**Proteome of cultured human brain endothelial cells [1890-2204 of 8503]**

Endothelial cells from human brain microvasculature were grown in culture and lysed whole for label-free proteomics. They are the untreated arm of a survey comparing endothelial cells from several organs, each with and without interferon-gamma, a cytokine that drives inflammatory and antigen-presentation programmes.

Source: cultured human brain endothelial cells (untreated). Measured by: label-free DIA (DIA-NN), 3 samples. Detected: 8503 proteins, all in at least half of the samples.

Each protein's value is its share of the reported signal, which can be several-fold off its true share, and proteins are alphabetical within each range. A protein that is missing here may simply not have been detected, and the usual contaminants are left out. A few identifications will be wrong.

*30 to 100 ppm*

| gene name | accession |
| --- | --- |
| AASDHPPT | Q9NRN7 |
| ABHD10 | Q9NUJ1 |
| ABHD14B | Q96IU4 |
| ACAA1 | P09110 |
| ACAT2 | Q9BWD1 |
| ACP2 | P11117 |
| ACYP1 | P07311 |
| ADAM10 | O14672 |
| ADAMTS1 | Q9UHI8 |
| ADD1 | P35611 |
| ADGRL4 | Q9HBW9 |
| ADIRF | Q15847 |
| AFDN | P55196 |
| AGL | P35573 |
| AIFM1 | O95831 |
| ALG5 | Q9Y673 |
| ANKFY1 | Q9P2R3 |
| ANO10 | Q9NW15 |
| AP1S1 | P61966 |
| AP3D1 | O14617 |
| ARL2 | P36404 |
| ARL6IP1 | Q15041 |
| ARL6IP6 | Q8N6S5 |
| ARL8A | Q96BM9 |
| ARMT1 | Q9H993 |
| ARPC1A | Q92747 |
| ARRB1 | P49407 |
| ARSA | P15289 |
| ATP5IF1 | Q9UII2 |
| ATP5PF | P18859 |
| ATP6AP1 | Q15904 |
| ATP6V1C1 | P21283 |
| BAG3 | O95817 |
| BMS1 | Q14692 |
| BPNT1 | O95861 |
| C11orf68 | Q9H3H3 |
| CASP6 | P55212 |
| CBFB | Q13951 |
| CCDC22 | O60826 |
| CCNK | O75909 |
| CD47 | Q08722 |
| CDH13 | P55290 |
| CEP170 | Q5SW79 |
| CHMP5 | Q9NZZ3 |
| CIAO2B | Q9Y3D0 |
| CIAPIN1 | Q6FI81 |
| CLINT1 | Q14677 |
| CLPTM1 | O96005 |
| CMAS | Q8NFW8 |
| CNOT1 | A5YKK6 |
| COA3 | Q9Y2R0 |
| COL12A1 | Q99715 |
| COPS5 | Q92905 |
| COPS7A | Q9UBW8 |
| COPS8 | Q99627 |
| CORO7 | P57737 |
| COX17 | Q14061 |
| CPSF7 | Q8N684 |
| CPT2 | P23786 |
| CUL1 | Q13616 |
| CUL2 | Q13617 |
| CUL3 | Q13618 |
| CYRIB | Q9NUQ9 |
| DAP3 | P51398 |
| DCP1B | Q8IZD4 |
| DCTN6 | O00399 |
| DCTPP1 | Q9H773 |
| DDX18 | Q9NVP1 |
| DDX39A | O00148 |
| DIABLO | Q9NR28 |
| DNAJB1 | P25685 |
| DNAJC13 | O75165 |
| DPP9 | Q86TI2 |
| DR1 | Q01658 |
| EDC4 | Q6P2E9 |
| EIF3M | Q7L2H7 |
| EMC7 | Q9NPA0 |
| ENO2 | P09104 |
| ENOSF1 | Q7L5Y1 |
| EPS15L1 | Q9UBC2 |
| ERG | P11308 |
| ESYT2 | A0FGR8 |
| EXOC2 | Q96KP1 |
| EXOC7 | Q9UPT5 |
| FAF2 | Q96CS3 |
| FAHD2A | Q96GK7 |
| FAM136A | Q96C01 |
| FAM98B | Q52LJ0 |
| FHOD1 | Q9Y613 |
| FIP1L1 | Q6UN15 |
| FKBP14 | Q9NWM8 |
| FKBP8 | Q14318 |
| FNDC3B | Q53EP0 |
| FTSJ3 | Q8IY81 |
| GALNT1 | Q10472 |
| GAPVD1 | Q14C86 |
| GATD1 | Q8NB37 |
| GCDH | Q92947 |
| GCLM | P48507 |
| GLCE | O94923 |
| GLRX5 | Q86SX6 |
| GMDS | O60547 |
| GMPPA | Q96IJ6 |
| GOLGA2 | Q08379 |
| GOLGB1 | Q14789 |
| GPD2 | P43304 |
| GRIPAP1 | Q4V328 |
| H6PD | O95479 |
| HAT1 | O14929 |
| HCFC2 | Q9Y5Z7 |
| HDGFL2 | Q7Z4V5 |
| HEATR1 | Q9H583 |
| HECTD1 | Q9ULT8 |
| HLA-C | P10321 |
| HLA-H/HLA-A | P01893 |
| HRAS | P01112 |
| HYI | Q5T013 |
| ICMT | O60725 |
| IGFBP7 | Q16270 |
| IL6ST | P40189 |
| ILKAP | Q9H0C8 |
| IMPA1 | P29218 |
| IRF2BP2 | Q7Z5L9 |
| ITGA3 | P26006 |
| ITGB3 | P05106 |
| ITPR3 | Q14573 |
| JAK1 | P23458 |
| JAM3 | Q9BX67 |
| KPNA1 | P52294 |
| KRT19 | P08727 |
| LDAH | Q9H6V9 |
| LEMD2 | Q8NC56 |
| LGALS9 | O00182 |
| LGMN | Q99538 |
| LPCAT2 | Q7L5N7 |
| LSM1 | O15116 |
| LUC7L3 | O95232 |
| LUZP1 | Q86V48 |
| MAPRE2 | Q15555 |
| MAVS | Q7Z434 |
| MDK | P21741 |
| MEMO1 | Q9Y316 |
| MIA3 | Q5JRA6 |
| MINPP1 | Q9UNW1 |
| MIX23 | Q4VC31 |
| MLEC | Q14165 |
| MRPL21 | Q7Z2W9 |
| MRPL34 | Q9BQ48 |
| MRPL38 | Q96DV4 |
| MRPL39 | Q9NYK5 |
| MRPL41 | Q8IXM3 |
| MRPL47 | Q9HD33 |
| MRPL50 | Q8N5N7 |
| MRPS10 | P82664 |
| MRPS11 | P82912 |
| MRPS16 | Q9Y3D3 |
| MSH6 | P52701 |
| MTR | Q99707 |
| MTREX | P42285 |
| MTX1 | Q13505 |
| MYCBP | Q99417 |
| MYO1D | O94832 |
| MYO5A | Q9Y4I1 |
| MYO6 | Q9UM54 |
| NCOA5 | Q9HCD5 |
| NCSTN | Q92542 |
| NDUFB4 | O95168 |
| NDUFS2 | O75306 |
| NECTIN2 | Q92692 |
| NFIB | O00712 |
| NFU1 | Q9UMS0 |
| NID1 | P14543 |
| NIT2 | Q9NQR4 |
| NLN | Q9BYT8 |
| NOB1 | Q9ULX3 |
| NOC2L | Q9Y3T9 |
| NOL10 | Q9BSC4 |
| NOP16 | Q9Y3C1 |
| NPTN | Q9Y639 |
| NRDC | O43847 |
| NUBP2 | Q9Y5Y2 |
| NUDT4 | Q9NZJ9 |
| NUMA1 | Q14980 |
| NUMB | P49757 |
| NUP107 | P57740 |
| NUP133 | Q8WUM0 |
| NUP155 | O75694 |
| NUP54 | Q7Z3B4 |
| NUP85 | Q9BW27 |
| OGDH | Q02218 |
| OGT | O15294 |
| OSBP | P22059 |
| OSGEP | Q9NPF4 |
| OXCT1 | P55809 |
| PAK4 | O96013 |
| PARP4 | Q9UKK3 |
| PAXBP1 | Q9Y5B6 |
| PDCD11 | Q14690 |
| PDXDC1 | Q6P996 |
| PEX14 | O75381 |
| PGM1 | P36871 |
| PHF5A | Q7RTV0 |
| PIK3C2A | O00443 |
| PIK3C3 | Q8NEB9 |
| PLD3 | Q8IV08 |
| PLIN2 | Q99541 |
| PNPT1 | Q8TCS8 |
| POLR2A | P24928 |
| PPID | Q08752 |
| PPIE | Q9UNP9 |
| PPP2R5D | Q14738 |
| PPP4C | P60510 |
| PPP5C | P53041 |
| PRPF3 | O43395 |
| PRPF31 | Q8WWY3 |
| PRRC1 | Q96M27 |
| PSMB8 | P28062 |
| PSMD10 | O75832 |
| PSMF1 | Q92530 |
| PSMG1 | O95456 |
| PTPN14 | Q15678 |
| PTPRB | P23467 |
| PTRHD1 | Q6GMV3 |
| PVR | P15151 |
| PYGL | P06737 |
| Q6ZSR9 | Q6ZSR9 |
| QSOX2 | Q6ZRP7 |
| RAB3B | P20337 |
| RAB3D | O95716 |
| RAB8B | Q92930 |
| RABGGTB | P53611 |
| RASA1 | P20936 |
| RBBP9 | O75884 |
| RBMS1 | P29558 |
| REL | Q04864 |
| RFK | Q969G6 |
| RHEB | Q15382 |
| RHOT2 | Q8IXI1 |
| RPP30 | P78346 |
| RRP12 | Q5JTH9 |
| RRP9 | O43818 |
| RRS1 | Q15050 |
| RTCA | O00442 |
| SAR1B | Q9Y6B6 |
| SART3 | Q15020 |
| SCAMP3 | O14828 |
| SCAMP4 | Q969E2 |
| SEC24A | O95486 |
| SEC62 | Q99442 |
| SELENOH | Q8IZQ5 |
| SEPHS1 | P49903 |
| SEPTIN8 | Q92599 |
| SF3B4 | Q15427 |
| SIPA1 | Q96FS4 |
| SKIC8 | Q9GZS3 |
| SLC25A22 | Q9H936 |
| SLC29A1 | Q99808 |
| SLC2A1 | P11166 |
| SMC4 | Q9NTJ3 |
| SPNS1 | Q9H2V7 |
| SPTLC2 | O15270 |
| SQSTM1 | Q13501 |
| SRP68 | Q9UHB9 |
| SRP72 | O76094 |
| SRPRB | Q9Y5M8 |
| SRSF5 | Q13243 |
| STAG1 | Q8WVM7 |
| STXBP3 | O00186 |
| SVIL | O95425 |
| SYMPK | Q92797 |
| SYNGR2 | O43760 |
| TAF15 | Q92804 |
| TBCD | Q9BTW9 |
| TCEA1 | P23193 |
| TCF25 | Q9BQ70 |
| TCIRG1 | Q13488 |
| TES | Q9UGI8 |
| TFPI | P10646 |
| THOP1 | P52888 |
| TMBIM6 | P55061 |
| TMED4 | Q7Z7H5 |
| TMEM167A | Q8TBQ9 |
| TMEM256 | Q8N2U0 |
| TNPO2 | O14787 |
| TNPO3 | Q9Y5L0 |
| TRIM22 | Q8IYM9 |
| TRIOBP | Q9H2D6 |
| TRIP13 | Q15645 |
| TRIP6 | Q15654 |
| TRO/MAGED2 | Q12816 |
| TSFM | P43897 |
| TTLL12 | Q14166 |
| TUT4 | Q5TAX3 |
| TYMS | P04818 |
| UBFD1 | O14562 |
| UBR4 | Q5T4S7 |
| UBTF | P17480 |
| UMPS | P11172 |
| UQCRH | P07919 |
| USP47 | Q96K76 |
| USP9X | Q93008 |
| USP9Y/USP9X | O00507 |
| UTRN | P46939 |
| VAV2 | P52735 |
| VPS13C | Q709C8 |
| WDR18 | Q9BV38 |
| WFS1 | O76024 |
| XPOT | O43592 |
| XRCC1 | P18887 |
| YTHDF2 | Q9Y5A9 |
| ZC3H15 | Q8WU90 |
| ZC3HAV1 | Q7Z2W4 |
| ZFPL1 | O95159 |
| ZFR | Q96KR1 |
| ZNF326 | Q5BKZ1 |